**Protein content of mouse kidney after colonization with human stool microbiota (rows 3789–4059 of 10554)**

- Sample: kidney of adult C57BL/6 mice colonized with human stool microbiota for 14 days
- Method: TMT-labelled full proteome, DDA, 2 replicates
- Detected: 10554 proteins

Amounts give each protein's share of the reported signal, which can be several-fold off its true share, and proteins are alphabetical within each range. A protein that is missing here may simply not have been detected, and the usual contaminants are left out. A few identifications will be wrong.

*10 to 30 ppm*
symbol,name
Abca6,ATP-binding cassette sub-family A member 6
Abcd1,ATP-binding cassette sub-family D member 1
Abhd12,Lysophosphatidylserine lipase ABHD12
Acot4,Peroxisomal succinyl-coenzyme A thioesterase
Adck1,AarF domain-containing protein kinase 1
Adgrb1,Adhesion G protein-coupled receptor B1
Adss1,Adenylosuccinate synthetase isozyme 1
Agmat,"Guanidino acid hydrolase, mitochondrial"
Ahnak2,AHNAK nucleoprotein 2
Anks1b,Ankyrin repeat and sterile alpha motif domain-containing protein 1B
Anln,Anillin
Aoah,Acyloxyacyl hydrolase
Ap3m1,AP-3 complex subunit mu-1
Ap3s1,AP-3 complex subunit sigma-1
Arf6,ADP-ribosylation factor 6
Arid1b,AT-rich interactive domain-containing protein 1B
Arpin,Arpin
Asah2,Neutral ceramidase
Atp2c1,Calcium-transporting ATPase type 2C member 1
Atp9a,Probable phospholipid-transporting ATPase IIA
Bag5,BAG family molecular chaperone regulator 5
Bcl2l1,Bcl-2-like protein 1
Bicd2,Protein bicaudal D homolog 2
Bloc1s5,Biogenesis of lysosome-related organelles complex 1 subunit 5
Bmpr2,Bone morphogenetic protein receptor type-2
Bptf,Bromodomain PHD finger transcription factor
Brcc3,Lys-63-specific deubiquitinase BRCC36
Brd3,Bromodomain-containing protein 3
Btaf1,B-TFIID TATA-box-binding protein-associated factor 1
C7,Complement component C7
Cacna1e,Voltage-dependent R-type calcium channel subunit alpha-1E
Cadm1,Cell adhesion molecule 1
Cadps2,Calcium-dependent secretion activator 2
Camk2d,Calcium/calmodulin-dependent protein kinase type II subunit delta
Capns1,Calpain small subunit 1
Casp6,Caspase-6
Ccdc127,Coiled-coil domain-containing protein 127
Cdk11b,Cyclin-dependent kinase 11B
Cdk13,Cyclin-dependent kinase 13
Champ1,Chromosome alignment-maintaining phosphoprotein 1
Cmc1,COX assembly mitochondrial protein homolog
Cmtm4,CKLF-like MARVEL transmembrane domain-containing protein 4
Cnnm2,Metal transporter CNNM2
Cntnap2,Contactin-associated protein-like 2
Cog8,Conserved oligomeric Golgi complex subunit 8
Colgalt1,Procollagen galactosyltransferase 1
Commd5,COMM domain-containing protein 5
Comtd1,Catechol O-methyltransferase domain-containing protein 1
Coq8b,"Atypical kinase COQ8B, mitochondrial"
Cpe,Carboxypeptidase E
Cpsf3,Cleavage and polyadenylation specificity factor subunit 3
Crkl,Crk-like protein
Csnk1g3,Casein kinase I isoform gamma-3
Cst3,Cystatin-C
Cyp4v2,Cytochrome P450 4V2
Cyth1,Cytohesin-1
D430041D05Rik,RIKEN cDNA D430041D05 gene
D8Ertd738e,Leydig cell tumor 10 kDa protein homolog
Dcaf1,DDB1- and CUL4-associated factor 1
Dctn6,Dynactin subunit 6
Ddhd2,Triacylglycerol hydrolase DDHD2
Ddx10,Probable ATP-dependent RNA helicase DDX10
Deptor,DEP domain-containing mTOR-interacting protein
Dhx38,RNA helicase
Diablo,Diablo IAP-binding mitochondrial protein
Dnajb2,DnaJ homolog subfamily B member 2
Dnajc1,DnaJ homolog subfamily C member 1
Dnajc6,Auxilin
Dock10,Dedicator of cytokinesis protein 10
Dusp3,Dual specificity protein phosphatase 3
Dynlrb1,Dynein light chain roadblock-type 1
Ehbp1,EH domain-binding protein 1
Eif2b5,Translation initiation factor eIF2B subunit epsilon
Eif4e,Eukaryotic translation initiation factor 4E
Emc10,ER membrane protein complex subunit 10
Fam91a1,Protein FAM91A1
Ferry3,FERRY endosomal RAB5 effector complex subunit 3
Fhip2a,FHF complex subunit HOOK interacting protein 2A
Focad,Focadhesin
Gde1,Glycerophosphodiester phosphodiesterase 1
Golph3,Golgi phosphoprotein 3
Gosr1,Golgi SNAP receptor complex member 1
Gprin3,G protein-regulated inducer of neurite outgrowth 3
Grid2,"Glutamate receptor ionotropic, delta-2"
Hdac4,Histone deacetylase 4
Heatr3,HEAT repeat-containing protein 3
Hexim1,Protein HEXIM1
Hint3,Adenosine 5'-monophosphoramidase HINT3
Homer2,Homer protein homolog 2
Hsdl1,Inactive hydroxysteroid dehydrogenase-like protein 1
Hypk,Huntingtin-interacting protein K
Ifih1,Interferon-induced helicase C domain-containing protein 1
Ighg1,"Ig gamma-1 chain C region, membrane-bound form"
Ints6,Integrator complex subunit 6
Irgq,Immunity-related GTPase family Q protein
Isca2,"Iron-sulfur cluster assembly 2 homolog, mitochondrial"
Itfg2,KICSTOR complex protein ITFG2
Kank3,KN motif and ankyrin repeat domain-containing protein 3
Kcna1,Potassium voltage-gated channel subfamily A member 1
Kcnj10,ATP-sensitive inward rectifier potassium channel 10
Kdm1a,Lysine-specific histone demethylase 1A
Klk1,Kallikrein-1
Lancl2,LanC-like protein 2
Lemd3,Inner nuclear membrane protein Man1
Lgals3bp,Galectin-3-binding protein
Limd1,LIM domain-containing protein 1
Llgl1,Lethal(2) giant larvae protein homolog 1
Lrrc57,Leucine-rich repeat-containing protein 57
Lsm2,U6 snRNA-associated Sm-like protein LSm2
Lsm4,U6 snRNA-associated Sm-like protein LSm4
Lyar,Cell growth-regulating nucleolar protein
Macrod1,ADP-ribose glycohydrolase MACROD1
Map2k7,Dual specificity mitogen-activated protein kinase kinase 7
Mcts1,Malignant T-cell-amplified sequence 1
Me2,"NAD-dependent malic enzyme, mitochondrial"
Mff,Mitochondrial fission factor
Mgat2,"Alpha-1,6-mannosyl-glycoprotein 2-beta-N-acetylglucosaminyltransferase"
Mios,GATOR2 complex protein MIOS
Mlxipl,Carbohydrate-responsive element-binding protein
Mogat1,2-acylglycerol O-acyltransferase 1
Mospd2,Motile sperm domain-containing protein 2
Mpp3,MAGUK p55 subfamily member 3
Mrpl13,Large ribosomal subunit protein uL13m
Mrpl18,Large ribosomal subunit protein uL18m
Mrps14,Small ribosomal subunit protein uS14m
Mrs2,"Magnesium transporter MRS2 homolog, mitochondrial"
Mtatp8,ATP synthase F(0) complex subunit 8
Mtmr10,Myotubularin-related protein 10
Mtss1,Protein MTSS 1
Mtss2,Protein MTSS 2
Myo9b,Unconventional myosin-IXb
Naglu,Alpha-N-acetylglucosaminidase
Ncbp1,Nuclear cap-binding protein subunit 1
Ncstn,Nicastrin
Ndrg3,Protein NDRG3
Ndufaf5,"Arginine-hydroxylase NDUFAF5, mitochondrial"
Nf2,Merlin
Nmral1,NmrA-like family domain-containing protein 1
Nt5c,"5'(3')-deoxyribonucleotidase, cytosolic type"
Nudt8,Mitochondrial coenzyme A diphosphatase NUDT8
Nup85,Nuclear pore complex protein Nup85
Nwd2,NACHT and WD repeat domain-containing protein 2
Optn,Optineurin
Ostf1,Osteoclast-stimulating factor 1
Otulin,Ubiquitin thioesterase otulin
Palm3,Paralemmin-3
Parp14,Protein mono-ADP-ribosyltransferase PARP14
Paxbp1,PAX3- and PAX7-binding protein 1
Pcbp3,Poly(rC)-binding protein 3
Pde4b,Phosphodiesterase
Pex11b,Peroxisomal membrane protein 11B
Pex16,Peroxisomal membrane protein PEX16
Pfkfb1,"6-phosphofructo-2-kinase/fructose-2,6-bisphosphatase 1"
Phactr1,Phosphatase and actin regulator 1
Pikfyve,1-phosphatidylinositol 3-phosphate 5-kinase
Pla2g6,85/88 kDa calcium-independent phospholipase A2
Plppr4,Phospholipid phosphatase-related protein type 4
Pml,Protein PML
Pnkp,Bifunctional polynucleotide phosphatase/kinase
Podxl,Podocalyxin
Polr2e,"DNA-directed RNA polymerases I, II, and III subunit RPABC1"
Ppm1e,Protein phosphatase 1E
Ppp1cb,Serine/threonine-protein phosphatase PP1-beta catalytic subunit
Ppp1r1b,Protein phosphatase 1 regulatory subunit 1B
Ppp1r2,Protein phosphatase inhibitor 2
Prmt7,Protein arginine N-methyltransferase 7
Prps2,Ribose-phosphate pyrophosphokinase 2
Ptbp3,Polypyrimidine tract-binding protein 3
Ptpn12,Tyrosine-protein phosphatase non-receptor type 12
Ptprc,Receptor-type tyrosine-protein phosphatase C
Ptprs,Receptor-type tyrosine-protein phosphatase S
Pxk,PX domain-containing protein kinase-like protein
Pycr2,Pyrroline-5-carboxylate reductase 2
Q6PIU9,Uncharacterized protein FLJ45252 homolog
Q91Z58,Uncharacterized protein C6orf132 homolog
Rab17,Ras-related protein Rab-17
Rab3c,Ras-related protein Rab-3C
Rae1,mRNA export factor
Rapgef1,Rap guanine nucleotide exchange factor (GEF) 1
Rapgef3,Rap guanine nucleotide exchange factor 3
Rasa3,Ras GTPase-activating protein 3
Rasgrf1,Ras-specific guanine nucleotide-releasing factor 1
Rbm10,RNA-binding protein 10
Rbpms2,RNA-binding protein with multiple splicing 2
Rbsn,Rabenosyn-5
Rdh10,Retinol dehydrogenase 10
Rdh16f2,Cis-retinol/3alpha hydroxysterol short-chain dehydrogenase-like protein
Reep6,Receptor expression-enhancing protein 6
Rer1,Protein RER1
Ripk1,Receptor-interacting serine/threonine-protein kinase 1
Ripor1,Rho family-interacting cell polarization regulator 1
Rmnd1,Required for meiotic nuclear division protein 1 homolog
Rnf14,E3 ubiquitin-protein ligase RNF14
Robo2,Roundabout homolog 2
Rtf1,RNA polymerase-associated protein RTF1 homolog
Sc5d,Lathosterol oxidase
Scaf11,SR-related CTD-associated factor 11
Scd1,Acyl-CoA desaturase 1
Sec61b,Protein transport protein Sec61 subunit beta
Selenbp1,Methanethiol oxidase
Sema4a,Semaphorin-4A
Sema4b,Semaphorin-4B
Senp7,Sentrin-specific protease 7
Serpinf1,Pigment epithelium-derived factor
Sestd1,SEC14 domain and spectrin repeat-containing protein 1
Sh3bgrl,Adapter Sh3bgrl
Sipa1l3,Signal-induced proliferation-associated 1-like protein 3
Skic8,Superkiller complex protein 8
Slc16a10,Monocarboxylate transporter 10
Slc17a5,Sialin
Slc17a6,Vesicular glutamate transporter 2
Slc1a4,Neutral amino acid transporter A
Slc20a2,Sodium-dependent phosphate transporter 2
Slc25a19,Mitochondrial thiamine pyrophosphate carrier
Slc2a5,"Solute carrier family 2, facilitated glucose transporter member 5"
Slc30a1,Proton-coupled zinc antiporter SLC30A1
Slc33a1,Acetyl-coenzyme A transporter 1
Slc4a2,Anion exchange protein 2
Slc9a1,Sodium/hydrogen exchanger 1
Smarcd2,SWI/SNF-related matrix-associated actin-dependent regulator of chromatin subfamily D member 2
Smim24,Small integral membrane protein 24
Snrnp40,U5 small nuclear ribonucleoprotein 40 kDa protein
Snrpd3,Small nuclear ribonucleoprotein Sm D3
Snx14,Sorting nexin-14
Spast,Spastin
Spryd7,SPRY domain-containing protein 7
Sqle,Squalene monooxygenase
Sra1,Steroid receptor RNA activator 1
Srp9,Signal recognition particle 9 kDa protein
Srsf5,Serine/arginine-rich splicing factor 5
Ssr2,Translocon-associated protein subunit beta
Stam2,Signal transducing adapter molecule 2
Stx5,Syntaxin-5
Stx8,Syntaxin-8
Sugp1,SURP and G-patch domain-containing protein 1
Sult2a8,Sulfotransferase 2A8
Synpo2,Synaptopodin-2
Sypl1,Synaptophysin-like protein 1
Syt3,Synaptotagmin-3
Taf3,Transcription initiation factor TFIID subunit 3
Tamm41,"Phosphatidate cytidylyltransferase, mitochondrial"
Tapbp,Tapasin
Tbc1d17,TBC1 domain family member 17
Tbc1d5,TBC1 domain family member 5
Tbk1,Serine/threonine-protein kinase TBK1
Tdrd3,Tudor domain-containing protein 3
Tenm4,Teneurin-4
Tex10,Testis-expressed protein 10
Tex264,Testis-expressed protein 264 homolog
Thoc5,THO complex subunit 5 homolog
Thrsp,Thyroid hormone-inducible hepatic protein
Thumpd3,tRNA (guanine(6)-N(2))-methyltransferase THUMP3
Tmed9,Transmembrane emp24 domain-containing protein 9
Tmem38b,Trimeric intracellular cation channel type B
Tmx4,Thioredoxin-related transmembrane protein 4
Tram1,Translocating chain-associated membrane protein 1
Trappc12,Trafficking protein particle complex subunit 12
Trappc4,Trafficking protein particle complex subunit 4
Trim47,E3 ubiquitin-protein ligase TRIM47
Trim56,E3 ubiquitin-protein ligase TRIM56
Ttyh2,Protein tweety homolog 2
Ubap2,Ubiquitin-associated protein 2
Ube2q1,Ubiquitin-conjugating enzyme E2 Q1
Ufc1,Ubiquitin-fold modifier-conjugating enzyme 1
Ufm1,Ubiquitin-fold modifier 1
Uvrag,UV radiation resistance-associated protein
Wdr18,WD repeat-containing protein 18
Xpnpep3,Xaa-Pro aminopeptidase 3
Yy1,Transcriptional repressor protein YY1
Zhx2,Zinc fingers and homeoboxes protein 2
Zyg11b,Protein zyg-11 homolog B